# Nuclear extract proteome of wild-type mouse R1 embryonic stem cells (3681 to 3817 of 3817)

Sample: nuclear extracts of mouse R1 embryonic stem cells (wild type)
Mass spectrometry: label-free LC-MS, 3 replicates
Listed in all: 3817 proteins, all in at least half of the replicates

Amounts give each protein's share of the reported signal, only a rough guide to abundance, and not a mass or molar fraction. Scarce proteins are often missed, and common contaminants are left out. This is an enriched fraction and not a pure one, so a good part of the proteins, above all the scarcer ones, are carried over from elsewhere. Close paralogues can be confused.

3681. Dnajc15 – DnaJ homolog subfamily C member 15 — 3.9 ppm, found in 2 of 3, annotated in: mitochondrion
3682. Stx12 – Syntaxin-12 — 3.9 ppm, found in 2 of 3, annotated in: endosome membrane and Golgi
3683. Chid1 – Chitinase domain-containing protein 1 — 3.9 ppm, annotated in: secreted and lysosome
3684. Znf280c – Zinc finger protein 280C — 3.9 ppm, found in 2 of 3, annotated in: nucleus
3685. Gstp2/Gstp1 – Glutathione S-transferase P 2 — 3.9 ppm, found in 2 of 3
3686. Pacsin3 – Protein kinase C and casein kinase II substrate protein 3 — 3.9 ppm, found in 2 of 3, annotated in: cytoplasm and cell membrane
3687. Herc4 – Probable E3 ubiquitin-protein ligase HERC4 — 3.9 ppm, found in 2 of 3, annotated in: cytoplasm and cytosol
3688. Tent2 – Poly(A) RNA polymerase GLD2 — 3.9 ppm, found in 2 of 3, annotated in: cytoplasm and nucleus
3689. Clgn – Calmegin — 3.9 ppm, annotated in: endoplasmic reticulum
3690. Rab4a – Ras-related protein Rab-4A — 3.9 ppm, found in 2 of 3, annotated in: membrane and cytoplasm
3691. Vps45 – Vacuolar protein sorting-associated protein 45 — 3.8 ppm, annotated in: Golgi and endosome membrane
3692. Trnt1 – CCA tRNA nucleotidyltransferase 1, mitochondrial — 3.8 ppm, annotated in: mitochondrion and cytoplasm
3693. Nfx1 – Transcriptional repressor NF-X1 — 3.8 ppm, found in 2 of 3, annotated in: nucleus
3694. Timeless – Protein timeless homolog — 3.8 ppm, annotated in: nucleus and chromosome
3695. Klf9 – Krueppel-like factor 9 — 3.8 ppm, found in 2 of 3, annotated in: nucleus
3696. Alkbh2 – DNA oxidative demethylase ALKBH2 — 3.8 ppm, found in 2 of 3, annotated in: nucleus and nucleolus
3697. Alyref2 – Aly/REF export factor 2 — 3.8 ppm, annotated in: nucleus and cytoplasm
3698. Ergic2 – Endoplasmic reticulum-Golgi intermediate compartment protein 2 — 3.7 ppm, annotated in: endoplasmic reticulum and Golgi
3699. Zfp84 – Zinc finger protein 84 — 3.7 ppm, found in 2 of 3
3700. Pfdn6 – Prefoldin subunit 6 — 3.7 ppm, found in 2 of 3
3701. Vps52 – Vacuolar protein sorting-associated protein 52 homolog — 3.7 ppm, found in 2 of 3, annotated in: Golgi and endosome membrane
3702. S100a13 – Protein S100-A13 — 3.7 ppm, found in 2 of 3, annotated in: cytoplasm and secreted
3703. Lpcat3 – Lysophospholipid acyltransferase 5 — 3.7 ppm, found in 2 of 3, annotated in: endoplasmic reticulum
3704. Aldh4a1 – Delta-1-pyrroline-5-carboxylate dehydrogenase, mitochondrial — 3.6 ppm, found in 2 of 3, annotated in: mitochondrion
3705. Tmem231 – Transmembrane protein 231 — 3.6 ppm, found in 2 of 3, annotated in: cell projection and cilium membrane
3706. Alg11 – GDP-Man:Man(3)GlcNAc(2)-PP-Dol alpha-1,2-mannosyltransferase — 3.6 ppm, annotated in: endoplasmic reticulum
3707. Sec11c – Signal peptidase complex catalytic subunit SEC11C — 3.6 ppm, annotated in: endoplasmic reticulum
3708. Hspa1a/Hspa1b – Heat shock 70 kDa protein 1A — 3.6 ppm, annotated in: cytoplasm and nucleus
3709. Map1a – Microtubule-associated protein 1A — 3.6 ppm, annotated in: cytoplasm and cytoskeleton
3710. Dnajc16 – DnaJ homolog subfamily C member 16 — 3.5 ppm, annotated in: endoplasmic reticulum
3711. Rnf7 – RING-box protein 2 — 3.5 ppm, found in 2 of 3, annotated in: cytoplasm and nucleus
3712. Prep – Prolyl endopeptidase — 3.5 ppm, found in 2 of 3, annotated in: cytoplasm
3713. Arrdc1 – Arrestin domain-containing protein 1 — 3.5 ppm, found in 2 of 3, annotated in: cell membrane
3714. Copz1 – Coatomer subunit zeta-1 — 3.5 ppm, found in 2 of 3, annotated in: cytoplasm and Golgi
3715. Ppp2r5e – Serine/threonine-protein phosphatase 2A 56 kDa regulatory subunit epsilon isoform — 3.5 ppm, annotated in: cytoplasm
3716. Ptpn11 – Tyrosine-protein phosphatase non-receptor type 11 — 3.5 ppm, found in 2 of 3, annotated in: cytoplasm
3717. Vti1b – Vesicle transport through interaction with t-SNAREs homolog 1B — 3.4 ppm, found in 2 of 3, annotated in: early endosome membrane and late endosome membrane
3718. Mboat7 – Membrane-bound acylglycerophosphatidylinositol O-acyltransferase MBOAT7 — 3.4 ppm, found in 2 of 3, annotated in: endoplasmic reticulum
3719. Uxt – Protein UXT — 3.4 ppm, found in 2 of 3, annotated in: cytoplasm and nucleus
3720. Prdx5 – Peroxiredoxin-5, mitochondrial — 3.4 ppm, found in 2 of 3, annotated in: mitochondrion and cytoplasm
3721. Gata4 – Transcription factor GATA-4 — 3.4 ppm, found in 2 of 3, annotated in: nucleus
3722. Itga3 – Integrin alpha-3 — 3.4 ppm, annotated in: cell membrane and cell projection
3723. 2410002F23Rik – RIKEN cDNA 2410002F23 gene — 3.3 ppm, found in 2 of 3
3724. Folr1 – Folate receptor alpha — 3.3 ppm, found in 2 of 3, annotated in: cell membrane and apical cell membrane
3725. Afap1 – Actin filament-associated protein 1 — 3.3 ppm, found in 2 of 3, annotated in: cytoplasm and cytoskeleton
3726. Ndufaf4 – NADH dehydrogenase [ubiquinone] 1 alpha subcomplex assembly factor 4 — 3.3 ppm, annotated in: mitochondrion and membrane
3727. Dcaf8 – DDB1- and CUL4-associated factor 8 — 3.3 ppm, found in 2 of 3, annotated in: nucleus and cytoplasm
3728. Cdkl5 – Cyclin-dependent kinase-like 5 — 3.3 ppm, found in 2 of 3, annotated in: nucleus and cytoplasm
3729. Polr3f – DNA-directed RNA polymerase III subunit RPC6 — 3.3 ppm, found in 2 of 3, annotated in: nucleus
3730. Mdk – Midkine — 3.3 ppm, found in 2 of 3, annotated in: secreted
3731. Slc1a4 – Neutral amino acid transporter A — 3.3 ppm, found in 2 of 3, annotated in: membrane and melanosome
3732. Ahsa1 – Activator of 90 kDa heat shock protein ATPase homolog 1 — 3.3 ppm, found in 2 of 3, annotated in: cytoplasm and cytosol
3733. Tdp2 – Tyrosyl-DNA phosphodiesterase 2 — 3.3 ppm, found in 2 of 3, annotated in: nucleus and pml body
3734. Dhrs13 – Dehydrogenase/reductase SDR family member 13 — 3.3 ppm, found in 2 of 3, annotated in: secreted
3735. Ilvbl – 2-hydroxyacyl-CoA lyase 2 — 3.3 ppm, annotated in: endoplasmic reticulum
3736. Pfas – Phosphoribosylformylglycinamidine synthase — 3.2 ppm, annotated in: cytoplasm
3737. Dhfr – Dihydrofolate reductase — 3.2 ppm, found in 2 of 3, annotated in: mitochondrion and cytoplasm
3738. Lrrc57 – Leucine-rich repeat-containing protein 57 — 3.2 ppm, found in 2 of 3, annotated in: membrane
3739. Coa8 – Cytochrome c oxidase assembly factor 8 — 3.2 ppm, annotated in: mitochondrion
3740. Lemd2 – LEM domain-containing protein 2 — 3.2 ppm, found in 2 of 3, annotated in: nucleus and cytoplasm
3741. Cfap97 – Cilia- and flagella-associated protein 97 — 3.2 ppm, found in 2 of 3
3742. Elovl1 – Very long chain fatty acid elongase 1 — 3.2 ppm, annotated in: endoplasmic reticulum
3743. Zpr1 – Zinc finger protein ZPR1 — 3.1 ppm, found in 2 of 3, annotated in: nucleus and cytoplasm
3744. Rnf220 – E3 ubiquitin-protein ligase Rnf220 — 3.1 ppm, found in 2 of 3, annotated in: cytoplasm and nucleus
3745. Itpk1 – Inositol-tetrakisphosphate 1-kinase — 3.1 ppm
3746. Pmm1 – Phosphomannomutase 1 — 3.1 ppm, found in 2 of 3, annotated in: cytoplasm
3747. Ptdss2 – Phosphatidylserine synthase 2 — 3.1 ppm, annotated in: endoplasmic reticulum and membrane
3748. Elovl7 – Very long chain fatty acid elongase 7 — 3.1 ppm, found in 2 of 3, annotated in: endoplasmic reticulum
3749. Zbed6 – Zinc finger BED domain-containing protein 6 — 3.1 ppm, found in 2 of 3, annotated in: nucleus and nucleolus
3750. Smg6 – Telomerase-binding protein EST1A — 3.1 ppm, found in 2 of 3, annotated in: nucleus and nucleolus
3751. Pimreg – Protein PIMREG — 3.1 ppm, found in 2 of 3, annotated in: nucleus and nucleolus
3752. Rangrf – Ran guanine nucleotide release factor — 3.1 ppm, found in 2 of 3, annotated in: nucleus and cytoplasm
3753. Hm13 – Signal peptide peptidase — 3 ppm, found in 2 of 3, annotated in: endoplasmic reticulum and membrane
3754. Nedd4l – E3 ubiquitin-protein ligase NEDD4-like — 3 ppm, found in 2 of 3, annotated in: cytoplasm and Golgi
3755. Ptdss1 – Phosphatidylserine synthase 1 — 3 ppm, annotated in: endoplasmic reticulum
3756. Pou3f2 – POU domain, class 3, transcription factor 2 — 3 ppm, found in 2 of 3, annotated in: nucleus
3757. Ciapin1 – Anamorsin — 3 ppm, found in 2 of 3, annotated in: cytoplasm and nucleus
3758. Gls – Glutaminase kidney isoform, mitochondrial — 3 ppm, found in 2 of 3, annotated in: mitochondrion and cytoplasm
3759. Wasl – Actin nucleation-promoting factor WASL — 2.9 ppm, found in 2 of 3, annotated in: cytoplasm and cytoskeleton
3760. Ephb3/Ephb1 – Ephrin type-B receptor 3 — 2.9 ppm, found in 2 of 3, annotated in: cell membrane and cell projection
3761. Stx7 – Syntaxin-7 — 2.9 ppm, found in 2 of 3, annotated in: early endosome membrane
3762. Bak1 – Bcl-2 homologous antagonist/killer — 2.9 ppm, found in 2 of 3, annotated in: mitochondrion
3763. Simc1 – SUMO-interacting motif-containing protein 1 — 2.9 ppm, found in 2 of 3, annotated in: nucleus and pml body
3764. Mylk – Myosin light chain kinase, smooth muscle — 2.9 ppm, found in 2 of 3, annotated in: cytoplasm and cell projection
3765. Tcf25 – Ribosome quality control complex subunit TCF25 — 2.9 ppm, found in 2 of 3, annotated in: nucleus and cytoplasm
3766. Dffa – DNA fragmentation factor subunit alpha — 2.8 ppm, annotated in: cytoplasm
3767. Tyw1 – S-adenosyl-L-methionine-dependent tRNA 4-demethylwyosine synthase TYW1 — 2.8 ppm, found in 2 of 3
3768. Pced1b – PC-esterase domain-containing protein 1B — 2.8 ppm, found in 2 of 3
3769. Zfp446 – Zinc finger protein 446 — 2.8 ppm, found in 2 of 3
3770. Fer – Tyrosine-protein kinase Fer — 2.8 ppm, found in 2 of 3, annotated in: cytoplasm and cytoskeleton
3771. Mars2 – Methionine--tRNA ligase, mitochondrial — 2.7 ppm, found in 2 of 3, annotated in: mitochondrion
3772. Lrrc8a – Volume-regulated anion channel subunit LRRC8A — 2.7 ppm, annotated in: cell membrane and lysosome
3773. Kctd5 – BTB/POZ domain-containing protein KCTD5 — 2.7 ppm, found in 2 of 3, annotated in: cytoplasm and cytosol
3774. Brap – BRCA1-associated protein — 2.7 ppm, found in 2 of 3, annotated in: cytoplasm
3775. Gorab – RAB6-interacting golgin — 2.7 ppm, found in 2 of 3, annotated in: cytoplasm and Golgi
3776. Slf2 – SMC5-SMC6 complex localization factor protein 2 — 2.7 ppm, found in 2 of 3, annotated in: nucleus and pml body
3777. Zc3h3 – Zinc finger CCCH domain-containing protein 3 — 2.6 ppm, found in 2 of 3, annotated in: nucleus
3778. Baiap2l1 – BAR/IMD domain-containing adapter protein 2-like 1 — 2.6 ppm, found in 2 of 3, annotated in: cytoplasm and cytoskeleton
3779. Vps39 – Vam6/Vps39-like protein — 2.6 ppm, found in 2 of 3, annotated in: cytoplasm and lysosome
3780. Bcl2l14 – Apoptosis facilitator Bcl-2-like protein 14 — 2.6 ppm, found in 2 of 3, annotated in: cytoplasm
3781. Wrnip1 – ATPase WRNIP1 — 2.5 ppm, found in 2 of 3, annotated in: nucleus and cytoplasm
3782. Yaf2 – YY1-associated factor 2 — 2.5 ppm, found in 2 of 3, annotated in: nucleus
3783. Fitm2 – Acyl-coenzyme A diphosphatase FITM2 — 2.5 ppm, found in 2 of 3, annotated in: endoplasmic reticulum
3784. Slx4ip – Protein SLX4IP — 2.5 ppm, found in 2 of 3
3785. Prx – Periaxin — 2.5 ppm, found in 2 of 3, annotated in: cell membrane and cell junction
3786. Snrnp48 – U11/U12 small nuclear ribonucleoprotein 48 kDa protein — 2.5 ppm, found in 2 of 3, annotated in: nucleus
3787. Ero1a – ERO1-like protein alpha — 2.4 ppm, found in 2 of 3, annotated in: endoplasmic reticulum and Golgi
3788. Zfp715 – Zfp715 protein — 2.4 ppm
3789. Coro2b – Coronin-2B — 2.4 ppm, found in 2 of 3, annotated in: cytoplasm and cytoskeleton
3790. Tmem131 – Transmembrane protein 131 — 2.4 ppm, found in 2 of 3, annotated in: membrane
3791. Ercc6l – DNA excision repair protein ERCC-6-like — 2.4 ppm, found in 2 of 3, annotated in: chromosome and centromere
3792. Abitram – Protein Abitram — 2.3 ppm, found in 2 of 3, annotated in: nucleus and cell projection
3793. Prxl2a – Peroxiredoxin-like 2A — 2.3 ppm, found in 2 of 3, annotated in: cytoplasm and secreted
3794. Znf574 – Zinc finger protein 574 — 2.3 ppm, found in 2 of 3, annotated in: nucleus
3795. Epm2aip1 – EPM2A-interacting protein 1 — 2.2 ppm, found in 2 of 3, annotated in: endoplasmic reticulum
3796. Reep1 – Receptor expression-enhancing protein 1 — 2.2 ppm, found in 2 of 3, annotated in: membrane and mitochondrion
3797. Ascc1 – Activating signal cointegrator 1 complex subunit 1 — 2.2 ppm, found in 2 of 3, annotated in: nucleus
3798. Pak2 – Serine/threonine-protein kinase PAK 2 — 2.1 ppm, found in 2 of 3, annotated in: cytoplasm and nucleus
3799. Cep41 – Centrosomal protein of 41 kDa — 2.1 ppm, found in 2 of 3, annotated in: cytoplasm and cytoskeleton
3800. Cdc7 – Cell division cycle 7-related protein kinase — 2.1 ppm, found in 2 of 3, annotated in: nucleus
3801. Eomes – Eomesodermin homolog — 2.1 ppm, found in 2 of 3, annotated in: nucleus
3802. Zwilch – Protein zwilch homolog — 2 ppm, found in 2 of 3, annotated in: chromosome and centromere
3803. Elf4 – ETS-related transcription factor Elf-4 — 2 ppm, found in 2 of 3, annotated in: nucleus and pml body
3804. Pald1 – Paladin — 2 ppm, found in 2 of 3, annotated in: cytoplasm and cytosol
3805. Sprtn – DNA-dependent metalloprotease SPRTN — 2 ppm, found in 2 of 3, annotated in: nucleus and chromosome
3806. Trmt6 – tRNA (adenine(58)-N(1))-methyltransferase non-catalytic subunit TRM6 — 1.9 ppm, found in 2 of 3, annotated in: nucleus
3807. Slc23a2 – Solute carrier family 23 member 2 — 1.8 ppm, found in 2 of 3, annotated in: cell membrane
3808. Tyms – Thymidylate synthase — 1.7 ppm, found in 2 of 3, annotated in: nucleus and cytoplasm
3809. Ints6l – Integrator complex subunit 6-like — 1.6 ppm, found in 2 of 3
3810. Ccdc14 – Coiled-coil domain-containing protein 14 — 1.6 ppm, found in 2 of 3, annotated in: cytoplasm and cytoskeleton
3811. Thap4 – Peroxynitrite isomerase THAP4 — 1.6 ppm, found in 2 of 3, annotated in: cytoplasm and nucleus
3812. Dtx3 – Probable E3 ubiquitin-protein ligase DTX3 — 1.5 ppm, found in 2 of 3, annotated in: cytoplasm
3813. Arfgap3 – ADP-ribosylation factor GTPase-activating protein 3 — 1.4 ppm, found in 2 of 3, annotated in: cytoplasm and Golgi
3814. Cap1 – Adenylyl cyclase-associated protein — 1.3 ppm, found in 2 of 3
3815. Togaram1 – TOG array regulator of axonemal microtubules protein 1 — 1.1 ppm, found in 2 of 3, annotated in: cell projection and cilium
3816. Mark3 – MAP/microtubule affinity-regulating kinase 3 — 0.98 ppm, found in 2 of 3, annotated in: cell membrane and cell projection
3817. Bphl – Serine hydrolase BPHL — 0.96 ppm, found in 2 of 3, annotated in: mitochondrion